**Mus musculus Nub1 (NEDD8 ultimate buster 1) (entries 1 to 151 of 302)**

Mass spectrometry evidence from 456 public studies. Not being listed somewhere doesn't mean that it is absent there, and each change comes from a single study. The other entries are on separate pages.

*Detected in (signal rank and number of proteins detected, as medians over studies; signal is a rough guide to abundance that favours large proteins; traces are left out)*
  MH22a cells | no. 290 of 6300 (1 study)
  T-cell blasts | no. 320 of 4100 (1 study)
  spinal cord macrophages | no. 520 of 8400 (1 study)
  γδT17 cells | no. 650 of 6100 (1 study)
  lymph node T cells | no. 760 of 7000 (1 study)
  Th2 cells | no. 800 of 7200 (2 studies, 450 to 1100)
  cortical astrocytes | no. 780 of 6500 (1 study)
  blastocyst | no. 650 of 4200 (5 studies, 310 to 1200)
  activated splenocytes | no. 830 of 5000 (1 study)
  morula | no. 580 of 2400 (4 studies, 200 to 1100)
  N9 microglia | no. 990 of 6300 (1 study)
  neural progenitor cells | no. 900 of 4600 (2 studies, 430 to 1400)
  mini-oocytes | no. 1000 of 6000 (1 study)
  NSC-34 cells | no. 1100 of 6300 (1 study)
  8-cell embryo | no. 600 of 1900 (4 studies, 390 to 1100)
  MutuDC cells | no. 1100 of 6400 (1 study)
  LM3 cells | no. 1100 of 5800 (1 study)
  naive CD4+ T cells | no. 890 of 3500 (4 studies, 790 to 1600)
  CD4+ T cells | no. 1300 of 7100 (7 studies, 910 to 1700)
  oocytes | no. 920 of 3600 (5 studies, 770 to 1900)
  type II pneumocytes | no. 630 of 1600 (1 study)
  osteoclasts | no. 920 of 3400 (1 study)
  CD8+ T cells | no. 1300 of 6500 (15 studies, middle half 1200 to 1500)
  ML-1 cells | no. 1300 of 7000 (1 study)
  cytotoxic T cells | no. 1300 of 6600 (5 studies, 1000 to 1600)
  induced regulatory T cells | no. 1000 of 3800 (1 study)
  spermatogonia | no. 1300 of 5900 (2 studies, 1200 to 1400)
  back skin | no. 1000 of 3600 (1 study)
  B cells | no. 1300 of 6000 (3 studies, 1300 to 1600)
  macrophages | no. 1300 of 5500 (2 studies, 1200 to 1400)
  glomeruli | no. 1700 of 9700 (1 study)
  BV-2 cells | no. 1400 of 6100 (4 studies, 1400 to 2900)
  iKras PDAC cells | no. 1300 of 5100 (1 study)
  B16-F10 cells | no. 1600 of 7400 (1 study)
  full-grown oocytes | no. 1100 of 3200 (2 studies)
  T cells | no. 1500 of 6100 (3 studies, 1100 to 1700)
  activated CD4+ T cells | no. 1300 of 4600 (2 studies, 1200 to 1500)
  spleen B cells | no. 1500 of 5900 (2 studies, 1400 to 1700)
  lung fibroblasts | no. 1700 of 7100 (1 study)
  Th17 cells | no. 1400 of 4600 (2 studies, 1200 to 1600)
  immortalized macrophages | no. 1400 of 4900 (1 study)
  naive CD8+ T cells | no. 1400 of 4700 (2 studies, 1100 to 1800)
  4-cell embryo | no. 860 of 1700 (4 studies, 440 to 1700)
  thymus | no. 1800 of 7800 (3 studies, 1500 to 3200)
  fibroblasts | no. 1700 of 6400 (2 studies, 1500 to 1900)
  anterior presomitic mesoderm | no. 1800 of 7500 (1 study)
  podocytes | no. 1600 of 5500 (2 studies, 1500 to 1600)
  bone marrow-derived macrophages | no. 1600 of 5600 (10 studies, middle half 1200 to 1800)
  1-cell embryo | no. 1100 of 2500 (1 study)
  embryo head | no. 1900 of 7400 (1 study)
  B16 cells | no. 1700 of 5600 (1 study)
  germinal vesicle oocytes | no. 1400 of 3800 (2 studies, 940 to 1800)
  posterior presomitic mesoderm | no. 1900 of 7400 (1 study)
  colon (Mus musculus with Citrobacter rodentium) | no. 1600 of 4700 (1 study)
  peripheral nerve | no. 1200 of 2900 (1 study)
  RAW264.7 cells | no. 1600 of 5100 (4 studies, 1400 to 1800)
  CGR8 cells | no. 1800 of 6000 (1 study)
  C2C12 cells | no. 1800 of 6100 (2 studies, 1600 to 2000)
  small cell lung cancer cells | no. 1800 of 5700 (1 study)
  pluripotent stem cells | no. 2000 of 7000 (1 study)
  bone marrow pro/pre-B cells | no. 1500 of 4200 (1 study)
  metaphase II oocytes | no. 950 of 1600 (1 study)
  immortalized bone marrow-derived macrophages | no. 1700 of 5100 (3 studies, 1300 to 2100)
  hematopoietic progenitor cells | no. 1900 of 6600 (1 study)
  IMG microglial cells | no. 2100 of 7700 (2 studies, 2000 to 2200)
  cancer-associated fibroblasts | no. 1800 of 5500 (1 study)
  nucleus pulposus | no. 1600 of 4300 (1 study)
  bone marrow-derived dendritic cells | no. 1300 of 2900 (2 studies, 1000 to 1500)
  E0771 cells | no. 1900 of 6000 (1 study)
  AML cells | no. 1800 of 5600 (1 study)
  RAW264.7 cells (Mus musculus with Streptococcus suis) | no. 1300 of 2800 (1 study)
  BMA3.1A7 cells | no. 1800 of 5500 (1 study)
  somites | no. 2100 of 7500 (1 study)
  colon | no. 2200 of 8200 (4 studies, 2200 to 4300)
  marginal zone B cells | no. 1700 of 4900 (1 study)
  oocytes and preimplantation embryos | no. 1300 of 2600 (1 study)
  splenic marginal zone B cells | no. 1700 of 4900 (1 study)
  heart left ventricle | no. 1800 of 5000 (3 studies, 1300 to 2000)
  gastruloids | no. 1800 of 5000 (1 study)
  2-cell embryo | no. 1200 of 2200 (1 study)
  activated B cells | no. 2200 of 7800 (2 studies, 2100 to 2300)
  reticulocytes | no. 1300 of 2700 (1 study)
  blood progenitor cells | no. 2300 of 8300 (1 study)
  LLC cells | no. 1900 of 5500 (1 study)
  cultured microglia | no. 2100 of 7000 (1 study)
  glomerular endothelial cells | no. 1600 of 4000 (1 study)
  kidney medullary cells | no. 1700 of 4200 (1 study)
  peritoneal exudate cells | no. 1800 of 4700 (1 study)
  forebrain | no. 2200 of 7600 (1 study)
  embryonic stem cells | no. 1800 of 5000 (24 studies, middle half 1400 to 2200)
  mesangial cells | no. 1500 of 3500 (1 study)
  lineage-negative bone marrow cells | no. 1600 of 4000 (1 study)
  visceral adipose tissue | no. 2400 of 8700 (1 study)
  MII oocytes | no. 1900 of 5200 (3 studies, 1100 to 2300)
  NIH-3T3 cells | no. 1900 of 5300 (6 studies, 1400 to 2500)
  dorsal root ganglion | no. 2400 of 7900 (3 studies, 2000 to 2800)
  natural killer cells | no. 1800 of 4600 (1 study)
  spleen T cells | no. 1500 of 3300 (1 study)
  liver endothelial cells | no. 1700 of 4100 (1 study)
  subcutaneous adipose tissue | no. 2500 of 8700 (1 study)
  skin fibroblasts | no. 2000 of 5400 (1 study)
  Hoxb8-FL cells | no. 1400 of 2600 (1 study)
  lung tumor | no. 2000 of 5000 (2 studies, 1400 to 2500)
  lens | no. 1500 of 3100 (2 studies, 1300 to 1800)
  alveolar macrophages | no. 1800 of 4000 (1 study)
  lung neutrophils | no. 1800 of 4000 (2 studies, 1700 to 1900)
  cortical thymic epithelial cells | no. 1500 of 2900 (1 study)
  Paneth cells (Mus musculus with Salmonella enterica) | no. 1900 of 4600 (1 study)
  liver sinusoidal endothelial cells | no. 2300 of 6500 (1 study)
  bone marrow neutrophils | no. 1800 of 3800 (2 studies, 1600 to 1900)
  MEF cells | no. 2100 of 5100 (1 study)
  lung | no. 2300 of 6000 (14 studies, middle half 1900 to 3000)
  spinal cord stem cell cultures | no. 2000 of 4900 (1 study)
  preosteoclasts | no. 2200 of 5600 (1 study)
  fetal liver HSPCs | no. 1800 of 3800 (1 study)
  bone marrow-derived dendritic cells (Mus musculus with Murine coronavirus) | no. 1500 of 2600 (1 study)
  bEnd.3 cells | no. 2100 of 5300 (2 studies, 1900 to 2400)
  Ba/F3 cells | no. 2100 of 5300 (2 studies, 2000 to 2200)
  peritoneal macrophages | no. 2400 of 6800 (1 study)
  blood basophils | no. 1800 of 3700 (1 study)
  gastric epithelial cells | no. 2000 of 4400 (1 study)
  ileum | no. 2300 of 6100 (1 study)
  spermatocytes | no. 2500 of 7000 (1 study)
  calvarial osteoblasts | no. 2100 of 4800 (1 study)
  alveolar type 2 cells | no. 1800 of 3700 (1 study)
  thalamus | no. 2800 of 8800 (1 study)
  mast cells | no. 2500 of 6600 (1 study)
  CLU177 cells | no. 2000 of 4100 (1 study)
  bone marrow inflammatory monocytes | no. 2500 of 6700 (1 study)
  round spermatids | no. 2400 of 6100 (2 studies)
  hepatocytes | no. 2700 of 7700 (2 studies, 1800 to 3600)
  late 2-cell embryo | no. 2200 of 5200 (2 studies, 2100 to 2400)
  cardiac endothelial cells | no. 1400 of 2100 (1 study)
  pre-B cells | no. 1700 of 3100 (1 study)
  bone marrow monocytes | no. 2000 of 4100 (1 study)
  proximal colon | no. 2400 of 5900 (1 study)
  distal colon | no. 2400 of 6000 (1 study)
  spleen | no. 2700 of 7000 (10 studies, middle half 1400 to 3200)
  cortical neurons (Mus musculus with West Nile virus) | no. 2200 of 4800 (1 study)
  testis | no. 2700 of 7200 (5 studies, 1200 to 3500)
  pericytes | no. 2300 of 5000 (1 study)
  glomerulus | no. 2300 of 5300 (2 studies, 1900 to 2700)
  Paneth cells | no. 2200 of 4600 (1 study)
  neural retina | no. 2600 of 6200 (2 studies, 2400 to 2700)
  intestinal epithelial cells | no. 2800 of 7300 (1 study)
  pancreas | no. 2800 of 7400 (2 studies, 2400 to 3200)
  liver | no. 2400 of 5600 (55 studies, middle half 1800 to 3100)
  sperm | no. 2200 of 4600 (2 studies, 2100 to 2300)
  muscle | no. 1900 of 3500 (1 study)
  left atrium | no. 2400 of 5300 (2 studies, 2100 to 2700)
  retinal progenitor cells | no. 2300 of 4700 (1 study)